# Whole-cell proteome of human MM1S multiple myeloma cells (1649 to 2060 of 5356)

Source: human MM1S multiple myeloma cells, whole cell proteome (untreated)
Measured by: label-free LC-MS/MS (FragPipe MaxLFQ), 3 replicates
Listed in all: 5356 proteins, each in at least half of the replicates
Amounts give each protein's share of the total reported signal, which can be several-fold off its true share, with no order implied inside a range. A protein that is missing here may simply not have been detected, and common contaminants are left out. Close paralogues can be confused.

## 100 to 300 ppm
Gene,Protein
CAST,Calpastatin
CPSF7,Cleavage and polyadenylation specificity factor subunit 7
FLAD1,FAD synthase
GADD45GIP1,Large ribosomal subunit protein mL64
IDH3B,"Isocitrate dehydrogenase [NAD] subunit beta, mitochondrial"
IDH3G,"Isocitrate dehydrogenase [NAD] subunit gamma, mitochondrial"
PEX11B,Peroxisomal membrane protein 11B
RER1,Protein RER1
RETREG3,Reticulophagy regulator 3
RPL7L1,Ribosomal protein uL30-like
SMARCB1,SWI/SNF-related matrix-associated actin-dependent regulator of chromatin subfamily B member 1
TUBA1A,Tubulin alpha-1A chain
TUBG1,Tubulin gamma-1 chain
USP34,Ubiquitin carboxyl-terminal hydrolase 34

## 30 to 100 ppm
Symbol,Description
ABCF3,ATP-binding cassette sub-family F member 3
ACSL3,Fatty acid CoA ligase Acsl3
ACSS1,"Acetyl-coenzyme A synthetase 2-like, mitochondrial"
ADAM10,Disintegrin and metalloproteinase domain-containing protein 10
ADD1,Alpha-adducin
ADPGK,ADP-dependent glucokinase
AGFG1,Arf-GAP domain and FG repeat-containing protein 1
AGPS,"Alkyldihydroxyacetonephosphate synthase, peroxisomal"
ALG5,Dolichyl-phosphate beta-glucosyltransferase
ANKRD44,Serine/threonine-protein phosphatase 6 regulatory ankyrin repeat subunit B
ANXA4,Annexin A4
AP2M1,AP-2 complex subunit mu
AP3S1,AP-3 complex subunit sigma-1
APOBEC3B,DNA dC->dU-editing enzyme APOBEC-3B
APOO,MICOS complex subunit MIC26
AQR,RNA helicase aquarius
ARFGAP2,ADP-ribosylation factor GTPase-activating protein 2
ARFIP1,Arfaptin-1
ARHGAP17,Rho GTPase-activating protein 17
ARL3,ADP-ribosylation factor-like protein 3
ARMT1,Damage-control phosphatase ARMT1
ARPP19,cAMP-regulated phosphoprotein 19
ARSB,Arylsulfatase B
ASAH1,Acid ceramidase
ATP6V0A1,V-type proton ATPase 116 kDa subunit a 1
ATP6V1F,V-type proton ATPase subunit F
ATP6V1G1,V-type proton ATPase subunit G 1
BASP1,Brain acid soluble protein 1
BCAS2,Pre-mRNA-splicing factor SPF27
BCL2L1,Bcl-2-like protein 1
BOP1,Ribosome biogenesis protein BOP1
BPNT1,"3'(2'),5'-bisphosphate nucleotidase 1"
BRI3BP,BRI3-binding protein
BZW1,eIF5-mimic protein 2
C11orf54,Ester hydrolase C11orf54
CADM1,Cell adhesion molecule 1
CAMK2G,Calcium/calmodulin-dependent protein kinase type II subunit gamma
CARM1,Histone-arginine methyltransferase CARM1
CBX1,Chromobox protein homolog 1
CCDC43,Coiled-coil domain-containing protein 43
CCDC90B,"Coiled-coil domain-containing protein 90B, mitochondrial"
CD82,CD82 antigen
CDIPT,CDP-diacylglycerol--inositol 3-phosphatidyltransferase
CFAP20,Cilia- and flagella-associated protein 20
CHMP2A,Charged multivesicular body protein 2a
CHTOP,Chromatin target of PRMT1 protein
CIAO2A,Cytosolic iron-sulfur assembly component 2A
CIAPIN1,Anamorsin
CKAP2,Cytoskeleton-associated protein 2
CLGN,Calmegin
CLTB,Clathrin light chain B
CNOT1,CCR4-NOT transcription complex subunit 1
CNP,"2',3'-cyclic-nucleotide 3'-phosphodiesterase"
CNPY3,Protein canopy homolog 3
COA3,"Cytochrome c oxidase assembly factor 3 homolog, mitochondrial"
COMMD9,COMM domain-containing protein 9
COPS2,COP9 signalosome complex subunit 2
COPS5,COP9 signalosome complex subunit 5
COPS7A,COP9 signalosome complex subunit 7a
COPS7B,COP9 signalosome complex subunit 7b
COX20,"Cytochrome c oxidase assembly protein COX20, mitochondrial"
COX6B1,Cytochrome c oxidase subunit 6B1
CPT1A,"Carnitine O-palmitoyltransferase 1, liver isoform"
CPT2,"Carnitine O-palmitoyltransferase 2, mitochondrial"
CRACR2A,EF-hand calcium-binding domain-containing protein 4B
CSTF3,Cleavage stimulation factor subunit 3
CTNNA2,Catenin alpha-2
CUL1,Cullin-1
CUL4B,Cullin-4B
DCTPP1,dCTP pyrophosphatase 1
DCXR,L-xylulose reductase
DDX27,Probable ATP-dependent RNA helicase DDX27
DDX42,ATP-dependent RNA helicase DDX42
DDX46,Probable ATP-dependent RNA helicase DDX46
DDX47,Probable ATP-dependent RNA helicase DDX47
DECR1,"2,4-dienoyl-CoA reductase [(3E)-enoyl-CoA-producing], mitochondrial"
DEGS1,Sphingolipid delta(4)-desaturase DES1
DERA,Deoxyribose-phosphate aldolase
DHPS,Deoxyhypusine synthase
DHX30,ATP-dependent RNA helicase DHX30
DHX8,ATP-dependent RNA helicase DHX8
DNAJC1,DnaJ homolog subfamily C member 1
DPP7,Dipeptidyl peptidase 2
DPY30,Protein dpy-30 homolog
DRAP1,Dr1-associated corepressor
DST,Dystonin
DTYMK,Thymidylate kinase
DUS1L,tRNA-dihydrouridine(16/17) synthase [NAD(P)(+)]-like
DUSP23,Dual specificity protein phosphatase 23
DYNC1I2,Cytoplasmic dynein 1 intermediate chain 2
DYNC1LI1,Cytoplasmic dynein 1 light intermediate chain 1
EBNA1BP2,Probable rRNA-processing protein EBP2
ECHDC1,Ethylmalonyl-CoA decarboxylase
ECHS1,"Enoyl-CoA hydratase, mitochondrial"
ECI2,Enoyl-CoA delta isomerase 2
EDC4,Enhancer of mRNA-decapping protein 4
EHD4,EH domain-containing protein 4
EIF2B2,Translation initiation factor eIF2B subunit beta
EIF2B4,Translation initiation factor eIF2B subunit delta
EIF2B5,Translation initiation factor eIF2B subunit epsilon
ELOB,Elongin-B
EMC1,ER membrane protein complex subunit 1
ENPP4,Bis(5'-adenosyl)-triphosphatase ENPP4
ENY2,Transcription and mRNA export factor ENY2
EPB41,Protein 4.1
EPB41L2,Band 4.1-like protein 2
EPS15,Epidermal growth factor receptor substrate 15
ERGIC2,Endoplasmic reticulum-Golgi intermediate compartment protein 2
ERGIC3,Endoplasmic reticulum-Golgi intermediate compartment protein 3
ESYT2,Extended synaptotagmin-2
ETFDH,"Electron transfer flavoprotein-ubiquinone oxidoreductase, mitochondrial"
FAF2,FAS-associated factor 2
FAM107B,Protein FAM107B
FAM50A,Protein FAM50A
FECH,"Ferrochelatase, mitochondrial"
FHL1,Four and a half LIM domains protein 1
FMR1,Fragile X messenger ribonucleoprotein 1
FOXRED1,FAD-dependent oxidoreductase domain-containing protein 1
FUCA1,Tissue alpha-L-fucosidase
GABARAPL2,Gamma-aminobutyric acid receptor-associated protein-like 2
GAS2,Growth arrest-specific protein 2
GATM,"Glycine amidinotransferase, mitochondrial"
GBA1,Lysosomal acid glucosylceramidase
GBE1,"1,4-alpha-glucan-branching enzyme"
GGA1,ADP-ribosylation factor-binding protein GGA1
GHITM,Growth hormone-inducible transmembrane protein
GLB1,Beta-galactosidase
GLRX5,"Glutaredoxin-related protein 5, mitochondrial"
GMDS,"GDP-mannose 4,6 dehydratase"
GMPPA,Mannose-1-phosphate guanylyltransferase regulatory subunit alpha
GNS,N-acetylglucosamine-6-sulfatase
GOLPH3,Golgi phosphoprotein 3
GPS1,COP9 signalosome complex subunit 1
GRB2,Growth factor receptor-bound protein 2
GRK6,G protein-coupled receptor kinase 6
GRWD1,Glutamate-rich WD repeat-containing protein 1
GTF3C1,General transcription factor 3C polypeptide 1
HDAC2,Histone deacetylase 2
HDDC2,5'-deoxynucleotidase HDDC2
HDHD5,Haloacid dehalogenase-like hydrolase domain-containing 5
HEATR1,HEAT repeat-containing protein 1
HEBP1,Heme-binding protein 1
HLA-H,"Putative HLA class I histocompatibility antigen, alpha chain H"
HMBS,Porphobilinogen deaminase
HMGCL,"Hydroxymethylglutaryl-CoA lyase, mitochondrial"
HMGN5,High mobility group nucleosome-binding domain-containing protein 5
HOMER3,Homer protein homolog 3
HOOK3,Protein Hook homolog 3
HS1BP3,HCLS1-binding protein 3
HSPA13,Heat shock 70 kDa protein 13
HSPBP1,Hsp70-binding protein 1
IFI35,Interferon-induced 35 kDa protein
IGF2BP3,Insulin-like growth factor 2 mRNA-binding protein 3
IRAG2,"Inositol 1,4,5-triphosphate receptor associated 2"
IRF2BP2,Interferon regulatory factor 2-binding protein 2
IRGQ,Immunity-related GTPase family Q protein
ISG20,Interferon-stimulated gene 20 kDa protein
ISY1,Pre-mRNA-splicing factor ISY1 homolog
JPT2,Jupiter microtubule associated homolog 2
KCNAB2,Voltage-gated potassium channel subunit beta-2
KGD4,Alpha-ketoglutarate dehydrogenase component 4
KRAS,GTPase KRas
LACTB2,Endoribonuclease LACTB2
LAMTOR1,Ragulator complex protein LAMTOR1
LAMTOR2,Ragulator complex protein LAMTOR2
LAMTOR3,Ragulator complex protein LAMTOR3
LARP4B,La-related protein 4B
LARP7,La-related protein 7
LARS2,"Leucine--tRNA ligase, mitochondrial"
LIG1,DNA ligase 1
LIG3,DNA ligase 3
LPCAT1,Lysophosphatidylcholine acyltransferase 1
LRBA,Lipopolysaccharide-responsive and beige-like anchor protein
LSM1,U6 snRNA-associated Sm-like protein LSm1
LSM12,Protein LSM12
LSM6,U6 snRNA-associated Sm-like protein LSm6
LYRM7,Complex III assembly factor LYRM7
LZIC,Protein LZIC
MACF1,"Microtubule-actin cross-linking factor 1, isoforms 1/2/3/4/5"
MAD2L1,Mitotic spindle assembly checkpoint protein MAD2A
MAK16,Protein MAK16 homolog
MAPK14,Mitogen-activated protein kinase 14
MBNL1,Muscleblind-like protein 1
MCEE,"Methylmalonyl-CoA epimerase, mitochondrial"
MCFD2,Multiple coagulation factor deficiency protein 2
MCTS1,Malignant T-cell-amplified sequence 1
MEMO1,Protein MEMO1
METAP1,Methionine aminopeptidase 1
METTL3,N(6)-adenosine-methyltransferase catalytic subunit METTL3
MICAL1,[F-actin]-monooxygenase MICAL1
MIEN1,Migration and invasion enhancer 1
MIX23,Protein MIX23
MLEC,Malectin
MMS19,MMS19 nucleotide excision repair protein homolog
MMUT,"Methylmalonyl-CoA mutase, mitochondrial"
MORC2,ATPase MORC2
MRPL1,Large ribosomal subunit protein uL1m
MRPL14,Large ribosomal subunit protein uL14m
MRPL16,Large ribosomal subunit protein uL16m
MRPL2,Large ribosomal subunit protein uL2m
MRPL24,Large ribosomal subunit protein uL24m
MRPL28,Large ribosomal subunit protein bL28m
MRPL3,Large ribosomal subunit protein uL3m
MRPL41,Large ribosomal subunit protein mL41
MRPL46,Large ribosomal subunit protein mL46
MRPL47,Large ribosomal subunit protein uL29m
MRPL51,Large ribosomal subunit protein mL51
MRPL54,Large ribosomal subunit protein mL54
MRPL58,Large ribosomal subunit protein mL62
MRPL9,Large ribosomal subunit protein bL9m
MRPS10,Small ribosomal subunit protein uS10m
MRPS16,Small ribosomal subunit protein bS16m
MRPS18A,Large ribosomal subunit protein mL66
MRPS22,Small ribosomal subunit protein mS22
MRPS28,Small ribosomal subunit protein bS1m
MRPS31,Small ribosomal subunit protein mS31
MRPS34,Small ribosomal subunit protein mS34
MRPS6,Small ribosomal subunit protein bS6m
MRTO4,mRNA turnover protein 4 homolog
MT-ND1,NADH-ubiquinone oxidoreductase chain 1
MTX1,Metaxin-1
MVD,Diphosphomevalonate decarboxylase
MYO1D,Unconventional myosin-Id
NAA10,N-alpha-acetyltransferase 10
NAA50,N-alpha-acetyltransferase 50
NABP2,SOSS complex subunit B1
NCAPD2,Condensin complex subunit 1
NCF1,Neutrophil cytosol factor 1
NDUFA11,NADH dehydrogenase [ubiquinone] 1 alpha subcomplex subunit 11
NDUFA12,NADH dehydrogenase [ubiquinone] 1 alpha subcomplex subunit 12
NDUFAF3,NADH dehydrogenase [ubiquinone] 1 alpha subcomplex assembly factor 3
NDUFAF5,"Arginine-hydroxylase NDUFAF5, mitochondrial"
NDUFB9,NADH dehydrogenase [ubiquinone] 1 beta subcomplex subunit 9
NEDD8,Ubiquitin-like protein NEDD8
NELFB,Negative elongation factor B
NFKB1,Nuclear factor NF-kappa-B p105 subunit
NFU1,"NFU1 iron-sulfur cluster scaffold homolog, mitochondrial"
NGLY1,Peptide-N(4)-(N-acetyl-beta-glucosaminyl)asparagine amidase
NIBAN1,Protein Niban 1
NIP7,60S ribosome subunit biogenesis protein NIP7 homolog
NOC2L,Nucleolar complex protein 2 homolog
NOP10,H/ACA ribonucleoprotein complex subunit 3
NRBP1,Nuclear receptor-binding protein
NSF,Vesicle-fusing ATPase
NT5DC1,5'-nucleotidase domain-containing protein 1
NTHL1,Endonuclease III-like protein 1
NTMT1,N-terminal Xaa-Pro-Lys N-methyltransferase 1
NUP153,Nuclear pore complex protein Nup153
NUP160,Nuclear pore complex protein Nup160
NUP214,Nuclear pore complex protein Nup214
NUP62,Nuclear pore glycoprotein p62
NUP93,Nuclear pore complex protein Nup93
NUP98,Nuclear pore complex protein Nup98-Nup96
OGA,Protein O-GlcNAcase
OPTN,Optineurin
OSBP,Oxysterol-binding protein 1
OTULIN,Ubiquitin thioesterase otulin
P4HA1,Prolyl 4-hydroxylase subunit alpha-1
PABPN1,Polyadenylate-binding protein 2
PARVB,Beta-parvin
PBDC1,Protein PBDC1
PDCD4,Programmed cell death protein 4
PDE12,"2',5'-phosphodiesterase 12"
PDHX,"Pyruvate dehydrogenase protein X component, mitochondrial"
PDIA5,Protein disulfide-isomerase A5
PDS5A,Sister chromatid cohesion protein PDS5 homolog A
PDXDC1,Pyridoxal-dependent decarboxylase domain-containing protein 1
PES1,Pescadillo homolog
PICK1,PRKCA-binding protein
PIP4K2A,Phosphatidylinositol 5-phosphate 4-kinase type-2 alpha
PLEK,Pleckstrin
PLIN3,Perilipin-3
PMM2,Phosphomannomutase 2
PODXL,Podocalyxin
POLR1C,DNA-directed RNA polymerases I and III subunit RPAC1
POLR2H,"DNA-directed RNA polymerases I, II, and III subunit RPABC3"
POLR2M,DNA-directed RNA polymerase II subunit GRINL1A
POR,NADPH--cytochrome P450 reductase
PPAN,Suppressor of SWI4 1 homolog
PPP1R2,Protein phosphatase inhibitor 2
PPP1R9B,Neurabin-2
PPP6C,Serine/threonine-protein phosphatase 6 catalytic subunit
PPP6R1,Serine/threonine-protein phosphatase 6 regulatory subunit 1
PRKAR2A,cAMP-dependent protein kinase type II-alpha regulatory subunit
PRPF4,U4/U6 small nuclear ribonucleoprotein Prp4
PRPF6,Pre-mRNA-processing factor 6
PRPSAP1,Phosphoribosyl pyrophosphate synthase-associated protein 1
PSAP,Prosaposin
PSMD10,26S proteasome non-ATPase regulatory subunit 10
PSMF1,Proteasome inhibitor PI31 subunit
PTGES2,Prostaglandin E synthase 2
PTPN7,Tyrosine-protein phosphatase non-receptor type 7
PTRHD1,Putative peptidyl-tRNA hydrolase PTRHD1
PUDP,Pseudouridine-5'-phosphatase
PUM3,Pumilio homolog 3
QDPR,Dihydropteridine reductase
RAB11FIP1,Rab11 family-interacting protein 1
RAB24,Ras-related protein Rab-24
RAB5B,Ras-related protein Rab-5B
RAB6A,Ras-related protein Rab-6A
RAB8B,Ras-related protein Rab-8B
RAD21,Double-strand-break repair protein rad21 homolog
RALA,Ras-related protein Ral-A
RANBP2,E3 SUMO-protein ligase RanBP2
RASAL3,RAS protein activator like-3
RBM25,RNA-binding protein 25
RCN2,Reticulocalbin-2
REXO2,"Oligoribonuclease, mitochondrial"
RHOG,Rho-related GTP-binding protein RhoG
RNF213,E3 ubiquitin-protein ligase RNF213
RP2,Protein XRP2
RPP30,Ribonuclease P protein subunit p30
RPS6KA3,Ribosomal protein S6 kinase alpha-3
RRP9,U3 small nucleolar RNA-interacting protein 2
RUFY1,RUN and FYVE domain-containing protein 1
SACM1L,Phosphatidylinositol-3-phosphatase SAC1
SBDS,Ribosome maturation protein SBDS
SCAMP2,Secretory carrier-associated membrane protein 2
SCFD1,Sec1 family domain-containing protein 1
SCO1,"Protein SCO1 homolog, mitochondrial"
SCYL1,N-terminal kinase-like protein
SDCBP,Syntenin-1
SDHAF2,"Succinate dehydrogenase assembly factor 2, mitochondrial"
SEC23A,Protein transport protein Sec23A
SELENOT,Thioredoxin reductase-like selenoprotein T
SERPINB6,Serpin B6
SH3GL1,Endophilin-A2
SH3GLB1,Endophilin-B1
SLC16A1,Monocarboxylate transporter 1
SLC2A1,"Solute carrier family 2, facilitated glucose transporter member 1"
SLC30A1,Proton-coupled zinc antiporter SLC30A1
SLC44A1,Choline transporter-like protein 1
SMARCC1,SWI/SNF complex subunit SMARCC1
SMARCD2,SWI/SNF-related matrix-associated actin-dependent regulator of chromatin subfamily D member 2
SMARCE1,SWI/SNF-related matrix-associated actin-dependent regulator of chromatin subfamily E member 1
SMCHD1,Structural maintenance of chromosomes flexible hinge domain-containing protein 1
SMU1,WD40 repeat-containing protein SMU1
SNAP23,Synaptosomal-associated protein 23
SNAPIN,SNARE-associated protein Snapin
SNX5,Sorting nexin-5
SOAT1,Sterol O-acyltransferase 1
SRP54,Signal recognition particle subunit SRP54
SRSF4,Serine/arginine-rich splicing factor 4
ST14,Suppressor of tumorigenicity 14 protein
ST6GAL1,"Beta-galactoside alpha-2,6-sialyltransferase 1"
STAT1,Signal transducer and activator of transcription 1-alpha/beta
STK24,Serine/threonine-protein kinase 24
SUMO1,Small ubiquitin-related modifier 1
SYPL1,Synaptophysin-like protein 1
TAP1,Antigen peptide transporter 1
TAP2,Antigen peptide transporter 2
TATDN1,Deoxyribonuclease TATDN1
TCERG1,Transcription elongation regulator 1
TEX264,Testis-expressed protein 264
THOC1,THO complex subunit 1
THOP1,Thimet oligopeptidase
TIAL1,Nucleolysin TIAR
TM9SF2,Transmembrane 9 superfamily member 2
TMA16,Translation machinery-associated protein 16
TMEM165,Putative divalent cation/proton antiporter TMEM165
TMEM70,"Transmembrane protein 70, mitochondrial"
TMEM97,Sigma intracellular receptor 2
TOLLIP,Toll-interacting protein
TOM1,Target of Myb1 membrane trafficking protein
TOP2A,DNA topoisomerase 2-alpha
TRA2A,Transformer-2 protein homolog alpha
TRAPPC3,Trafficking protein particle complex subunit 3
TRMT2A,tRNA (uracil-5-)-methyltransferase homolog A
TTC1,Tetratricopeptide repeat protein 1
TXLNA,Alpha-taxilin
TYMS,Thymidylate synthase
U2SURP,U2 snRNP-associated SURP motif-containing protein
UBE2A,Ubiquitin-conjugating enzyme E2 A
UBE2L6,Ubiquitin/ISG15-conjugating enzyme E2 L6
UBFD1,Ubiquitin domain-containing protein UBFD1
UFD1,Ubiquitin recognition factor in ER-associated degradation protein 1
UQCR10,Cytochrome b-c1 complex subunit 9
UQCRH,"Cytochrome b-c1 complex subunit 6, mitochondrial"
UROD,Uroporphyrinogen decarboxylase
USP39,Ubiquitin carboxyl-terminal hydrolase 39
UTP15,U3 small nucleolar RNA-associated protein 15 homolog
UTP4,U3 small nucleolar RNA-associated protein 4 homolog
VAMP8,Vesicle-associated membrane protein 8
VMP1,Vacuole membrane protein 1
VPS13C,Intermembrane lipid transfer protein VPS13C
VPS37B,Vacuolar protein sorting-associated protein 37B
VTA1,Vacuolar protein sorting-associated protein VTA1 homolog
WDR18,WD repeat-containing protein 18
WDR43,WD repeat-containing protein 43
WDR5,WD repeat-containing protein 5
WDR6,tRNA (34-2'-O)-methyltransferase regulator WDR6
WDR77,Methylosome protein WDR77
WDR82,WD repeat-containing protein 82
XRCC4,DNA repair protein XRCC4
YBX3,Y-box-binding protein 3
ZBTB38,Zinc finger and BTB domain-containing protein 38
ZNG1A,Zinc-regulated GTPase metalloprotein activator 1A
ZW10,Centromere/kinetochore protein zw10 homolog